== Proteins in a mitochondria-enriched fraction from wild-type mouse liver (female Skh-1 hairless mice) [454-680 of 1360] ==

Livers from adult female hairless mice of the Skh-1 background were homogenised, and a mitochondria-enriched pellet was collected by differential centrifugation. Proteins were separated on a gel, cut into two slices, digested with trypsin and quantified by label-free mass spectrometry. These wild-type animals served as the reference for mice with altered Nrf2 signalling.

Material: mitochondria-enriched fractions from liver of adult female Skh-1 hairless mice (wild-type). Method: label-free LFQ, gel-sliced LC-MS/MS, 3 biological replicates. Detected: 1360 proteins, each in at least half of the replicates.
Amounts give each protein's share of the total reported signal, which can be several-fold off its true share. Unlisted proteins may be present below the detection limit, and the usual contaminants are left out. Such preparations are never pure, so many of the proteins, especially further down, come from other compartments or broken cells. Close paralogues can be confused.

Apoa1: 160 ppm; Ugt1a2: 160 ppm; Atp2a2: 160 ppm; Ndufa2: 160 ppm; Rpl18a: 160 ppm; Cox5b: 160 ppm; Pitrm1: 160 ppm; Oxsm: 160 ppm; Sec61b: 160 ppm; Atp5mk: 160 ppm; Akr7a2: 150 ppm; Rab1a: 150 ppm; Poldip2: 150 ppm; Cyp2d22: 150 ppm; Ssr4: 150 ppm; Lypla1: 150 ppm; Rpl21: 150 ppm; Auh: 150 ppm; Prkcsh: 150 ppm; Ppia: 150 ppm; Ces3b: 150 ppm; Rpl27a: 150 ppm; Rpl19: 150 ppm; Ndufa7: 150 ppm; Nudt19: 150 ppm; Acta1/Actc1/Actg2/…: 150 ppm; Hsd17b12: 150 ppm; Atp5f1d: 150 ppm; Cyp2b9: 150 ppm.
Acsf3: 150 ppm; Naga: 150 ppm; Acnat1: 150 ppm; Rab14: 140 ppm; Atp5f1e: 140 ppm; Rmdn1: 140 ppm; Mdh1: 140 ppm; Ttr: 140 ppm; Arg1: 140 ppm; Ca3: 140 ppm; Gstm1: 140 ppm; Acot13: 140 ppm; Adhfe1: 140 ppm; Sdhc: 140 ppm; Mlycd: 140 ppm; Rpl11: 140 ppm; Grhpr: 140 ppm; Ugt1a10: 140 ppm; L2hgdh: 140 ppm; Apool: 130 ppm; Rplp1: 130 ppm; Rpl15: 130 ppm; Tcp1: 130 ppm; C1qbp: 130 ppm; Afg3l2: 130 ppm; Nomo1: 130 ppm; Hsp90ab1: 120 ppm; Enpep: 120 ppm; Rpl35: 120 ppm.
Adh1: 120 ppm; Ndufa5: 120 ppm; Ctnna1: 120 ppm; Pmpcb: 120 ppm; Pm20d1: 120 ppm; Serpinc1: 120 ppm; Apoh: 120 ppm; Gatm: 120 ppm; Acss3: 120 ppm; Nfs1: 120 ppm; Irgm1: 120 ppm; Cryzl2: 120 ppm; Dnajc3: 120 ppm; Coq6: 120 ppm; Abhd11: 120 ppm; Nags: 120 ppm; Ndufb3: 120 ppm; Coasy: 110 ppm; Cyp2c37: 110 ppm; Ahsg: 110 ppm; C4b: 110 ppm; Gnb1: 110 ppm; Mtnd5: 110 ppm; Msra: 110 ppm; H2-K1: 110 ppm; Dpp4: 110 ppm; Uqcr10: 110 ppm; Fahd2a: 110 ppm; Bcap31: 110 ppm.
Naglu: 110 ppm; Idh3b: 110 ppm; Mtx1: 110 ppm; Lactb: 110 ppm; Pex6: 110 ppm; Psap: 110 ppm; Ndufb7: 110 ppm; Fah: 110 ppm; Ces1c: 110 ppm; Gm2a: 110 ppm; Ociad1: 110 ppm; Ndufs4: 110 ppm; Nat8f1: 110 ppm; Ndufs8: 110 ppm; Slco1b2: 100 ppm; Fdxr: 100 ppm; Mtco1: 100 ppm; Emc1: 100 ppm; Slc25a12: 100 ppm; Rpl31: 100 ppm; Abhd14b: 100 ppm; Iigp1: 99 ppm; Tbl2: 99 ppm; Macrod1: 98 ppm; Tfam: 97 ppm; Nme2: 97 ppm; Ces1e: 97 ppm; Man1a1: 97 ppm; Ptrh2: 96 ppm.
Tmem205: 96 ppm; Pdzk1: 96 ppm; Dpp7: 96 ppm; Dnajc11: 95 ppm; Scpep1: 95 ppm; Pxmp4: 95 ppm; Ctsc: 95 ppm; Fam162a: 95 ppm; Entpd5: 95 ppm; Timm50: 95 ppm; Abcb7: 94 ppm; Mtnd4: 94 ppm; Fkbp2: 94 ppm; Rdh11: 94 ppm; Rpl22: 93 ppm; Aldh1l1: 93 ppm; Samm50: 92 ppm; Mavs: 91 ppm; Atp1b1: 91 ppm; Bsg: 90 ppm; Hexb: 90 ppm; Htatip2: 90 ppm; Ap2a2: 89 ppm; Fis1: 89 ppm; Cyp46a1: 89 ppm; Cryz: 89 ppm; Tln1: 88 ppm; Gys2: 88 ppm; Rpl14: 88 ppm.
Apmap: 87 ppm; Fads2: 86 ppm; Acot8: 86 ppm; Asah1: 86 ppm; Vcp: 85 ppm; Dhcr7: 85 ppm; Rpl26: 85 ppm; Asgr1: 83 ppm; Rac1/Rac3: 83 ppm; Lman2: 82 ppm; Ndrg2: 82 ppm; Sptbn1: 82 ppm; Mlec: 82 ppm; Atp11c: 82 ppm; Erap1: 81 ppm; Rpl24: 81 ppm; Cyp2a4: 81 ppm; Ssr1: 81 ppm; Cyp2c69: 80 ppm; Sec61g: 80 ppm; Sfxn5: 80 ppm; Ndufb1: 79 ppm; Ccdc47: 79 ppm; Maoa: 79 ppm; Pyroxd2: 78 ppm; Tmed9: 78 ppm; Pygl: 78 ppm; Cisd3: 78 ppm; Fn1: 77 ppm.
Rab7a: 76 ppm; Sugct: 76 ppm; Comt: 76 ppm; Ctnnb1: 76 ppm; Ugt1a6: 76 ppm; Fads1: 75 ppm; Mthfs: 74 ppm; Mocs1: 74 ppm; Ptges2: 74 ppm; Rpsa: 74 ppm; Fdps: 74 ppm; Qdpr: 74 ppm; Rab10: 74 ppm; Atad1: 74 ppm; Akr1a1: 73 ppm; Hba: 73 ppm; 1600014C10Rik: 73 ppm; Pex11a: 72 ppm; Tmed10: 72 ppm; Nit1: 72 ppm; Pex1: 72 ppm; Npc2: 71 ppm; Bcl2l13: 71 ppm; Hsd17b6: 70 ppm; Sacm1l: 70 ppm; Gusb: 70 ppm; Cox7a2: 69 ppm; Sdhd: 69 ppm; Gfm1: 69 ppm.
Hbb-b1: 69 ppm; Ndufs5: 69 ppm; Rpl30: 69 ppm; Grn: 68 ppm; Pnpt1: 68 ppm; Tmem135: 68 ppm; Rpl23: 68 ppm; Hebp1: 68 ppm; Faah: 68 ppm; Pex11g: 68 ppm; Actn4: 67 ppm; Naxd: 67 ppm; Rap1a: 67 ppm; Tsfm: 67 ppm; Tm9sf3: 66 ppm; Pdk1: 66 ppm; D2hgdh: 66 ppm; Dglucy: 65 ppm; Idh3g: 65 ppm; Ggcx: 65 ppm; Ndufaf2: 64 ppm; Sec23a: 64 ppm; Coq3: 63 ppm; Slc22a26: 63 ppm.